Title: Protein content of mouse hippocampus after faecal microbiota transplant (rows 1–244 of 1465)

Young adult mice had their gut microbiota depleted with a course of oral antibiotics and an antifungal. They were then given repeated faecal transplants by gavage from either age-matched adult donors or aged donors. The hippocampus, a brain region central to spatial learning and memory, was collected afterwards for whole-tissue protein analysis. This page pools recipients of both donor types.

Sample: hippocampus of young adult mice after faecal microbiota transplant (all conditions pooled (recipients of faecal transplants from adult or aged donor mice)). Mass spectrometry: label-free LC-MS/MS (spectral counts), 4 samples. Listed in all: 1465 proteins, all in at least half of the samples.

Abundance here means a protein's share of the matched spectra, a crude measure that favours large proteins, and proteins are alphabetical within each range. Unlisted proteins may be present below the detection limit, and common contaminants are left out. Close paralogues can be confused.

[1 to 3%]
Cltc [Q68FD5]; Sptan1 [P16546]; Sptbn1 [Q62261]; Tubb2a [Q7TMM9].

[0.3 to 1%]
Aco2 [Q99KI0]; Actb [P60710]; Actn1 [Q7TPR4]; Aldoa [P05064]; Ank2 [Q8C8R3]; Ap2a2 [P17427]; Ap2b1 [Q9DBG3]; Atp1a1 [Q8VDN2]; Atp1a3 [Q6PIC6]; Atp2b1 [G5E829]; Atp5f1a [Q03265]; Atp5f1b [P56480]; Atp6v1a [P50516]; Atp6v1b2 [P62814]; Camk2a [P11798]; Ckb [Q04447]; Cnp [P16330]; Cntn1 [P12960]; Crmp1 [P97427].
Dnm1 [P39053]; Dpysl2 [O08553]; Dync1h1 [Q9JHU4]; Eno1 [P17182]; Eno2 [P17183]; Gapdh [P16858]; Gdi1 [P50396]; Glud1 [P26443]; Glul [P15105]; Gnao1 [P18872]; Got2 [P05202]; Gpi [P06745]; Hk1 [P17710]; Hsp90aa1 [P07901]; Hspa8 [P63017]; Hspd1 [P63038]; Ina [P46660]; Map1a [Q9QYR6]; Map1b [P14873].
Map2 [P20357]; Map6 [Q7TSJ2]; Mdh2 [P08249]; Nsf [P46460]; Pgam1 [Q9DBJ1]; Pgk1 [P09411]; Pkm [P52480]; Pygb [Q8CI94]; Sptbn2 [Q68FG2]; Stxbp1 [O08599]; Syn1 [O88935]; Syn2 [Q64332]; Synj1 [Q8CHC4]; Tnr [Q8BYI9]; Tpi1 [P17751]; Tuba1b [P05213]; Uba1 [Q02053]; Vcp [Q01853]; Ywhaz [P63101].

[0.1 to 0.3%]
Aak1 [Q3UHJ0]; Abat [P61922]; Acat1 [Q8QZT1]; Actr2 [P61161]; Actr3 [Q99JY9]; Add1 [Q9QYC0]; Add2 [Q9QYB8]; Ahcyl1 [Q80SW1]; Alb [P07724]; Aldh1l1 [Q8R0Y6]; Aldh5a1 [Q8BWF0]; Aldoc [P05063]; Amph [Q7TQF7]; Ap2a1 [P17426]; Ap2m1 [P84091]; Arf1 [P84078]; Arpc1a [Q9R0Q6]; Atp1a2 [Q6PIE5]; Atp1b1 [P14094]; Atp2a2 [O55143]; Atp2b2 [Q9R0K7]; Atp5f1c [Q91VR2]; Atp5pd [Q9DCX2]; Atp6v0a1 [Q9Z1G4]; Atp6v0d1 [P51863]; Atp6v1c1 [Q9Z1G3]; Atp6v1h [Q8BVE3]; Baiap2 [Q8BKX1].
Basp1 [Q91XV3]; Bcan [Q61361]; Bin1 [O08539]; Bsn [O88737]; Ca2 [P00920]; Cadps [Q80TJ1]; Calm1 [P0DP26]; Camk2b [P28652]; Camkv [Q3UHL1]; Cand1 [Q6ZQ38]; Cap1 [P40124]; Capza2 [P47754]; Capzb [P47757]; Cct2 [P80314]; Cct5 [P80316]; Cct8 [P42932]; Cfl1 [P18760]; Ckmt1 [P30275]; Coro1a [O89053]; Cpne6 [Q9Z140]; Crym [O54983]; Cs [Q9CZU6]; Cyfip2 [Q5SQX6]; Dbi [P31786]; Dlat [Q8BMF4]; Dld [O08749]; Dlg4 [Q62108]; Dmxl2 [Q8BPN8].
Dnm1l [Q8K1M6]; Dpysl3 [Q62188]; Dpysl4 [O35098]; Dpysl5 [Q9EQF6]; Eef1a1 [P10126]; Eef2 [P58252]; Epb41l1 [Q9Z2H5]; Epb41l3 [Q9WV92]; Fasn [P19096]; Fh [P97807]; Fkbp1a [P26883]; Fscn1 [Q61553]; Gda [Q9R111]; Gdi2 [Q61598]; Gfap [P03995]; Gls [D3Z7P3]; Gm49601 [A0A338P6R8]; Gnai1 [B2RSH2]; Gnb1 [P62874]; Gnb2 [P62880]; Got1 [P05201]; Gpd2 [Q64521]; Gstm1 [P10649]; Gstp1 [P19157]; H2ax [P27661]; Hba-a1 [Q91VB8]; Hbb-bs [A8DUK4]; Hnrnpa2b1 [O88569].
Hnrnpa3 [Q8BG05]; Hnrnpk [P61979]; Hpca [P84075]; Hsp90ab1 [P11499]; Hspa12a [Q8K0U4]; Hspa4 [Q61316]; Hspa5 [P20029]; Hspa9 [P38647]; Hsph1 [Q61699]; Idh3a [Q9D6R2]; Idh3b [Q91VA7]; Immt [Q8CAQ8]; Ldha [P06151]; Ldhb [P16125]; Map2k1 [P31938]; Mapk1 [P63085]; Mapt [P10637]; Mbp [P04370]; Mdh1 [P14152]; Myh10 [Q61879]; Myo5a [Q99104]; Napb [P28663]; Ncam1 [P13595]; Ncan [P55066]; Ncdn [Q9Z0E0]; Ndrg2 [Q9QYG0]; Ndufs1 [Q91VD9]; Ndufv1 [Q91YT0].
Nefl [P08551]; Nefm [P08553]; Nfasc [Q810U3]; Nme1 [P15532]; Npepps [Q11011]; Ogdh [Q60597]; Oxct1 [Q9D0K2]; Pacsin1 [Q61644]; Pdha1 [P35486]; Pdhb [Q9D051]; Pdia3 [P27773]; Pdxk [Q8K183]; Pebp1 [P70296]; Pfkm [P47857]; Pfkp [Q9WUA3]; Phb1 [P67778]; Plcb1 [Q9Z1B3]; Plec [Q9QXS1]; Ppia [P17742]; Ppp1ca [P62137]; Ppp2cb [P62715]; Ppp2r1a [Q76MZ3]; Ppp3ca [P63328]; Prdx1 [P35700]; Prdx2 [Q61171]; Prdx5 [P99029]; Prdx6 [O08709]; Prkcb [P68404].
Prkcg [P63318]; Rab3a [P63011]; Rph3a [P47708]; Rtn4 [Q99P72]; Sdha [Q8K2B3]; Septin11 [Q8C1B7]; Septin7 [O55131]; Sh3gl2 [Q62420]; Slc12a5 [Q91V14]; Slc1a2 [P43006]; Slc1a3 [P56564]; Slc25a12 [Q8BH59]; Slc25a4 [P48962]; Snap25 [P60879]; Snap91 [Q61548]; Snca [O55042]; Sod1 [P08228]; Stip1 [Q60864]; Stx1b [P61264]; Syngap1 [F6SEU4]; Syt1 [P46096]; Thy1 [P01831]; Tkt [P40142]; Tpm3-rs7 [D3Z2H9]; Tuba4a [P68368]; Tubb3 [Q9ERD7]; Tubb4a [Q9D6F9]; Tubb4b [P68372].
Tufm [Q8BFR5]; Uchl1 [Q9R0P9]; Uqcrc1 [Q9CZ13]; Uqcrc2 [Q9DB77]; Usp5 [P56399]; Vamp2 [P63044]; Vdac1 [Q60932]; Vdac2 [Q60930]; Vsnl1 [P62761]; Wdr1 [O88342]; Ywhab [Q9CQV8]; Ywhae [P62259]; Ywhag [P61982]; Ywhah [P68510]; Ywhaq [P68254].

The top of the list is typical of brain tissue: membrane cytoskeleton (non-erythrocytic spectrins, ankyrin-2), the neuronal sodium pump subunit Atp1a3, and synaptic vesicle machinery (synapsins, Stxbp1, Nsf, dynamin-1, clathrin) sit alongside Camk2a and the neuronal enolase Eno2. Glial proteins such as the oligodendrocyte enzyme Cnp and the astrocytic glutamine synthetase also rank high. Values are each protein's share of all spectral counts, not absolute amounts, and very large proteins such as the spectrins and dynein heavy chain tend to rank higher than their molar abundance would suggest.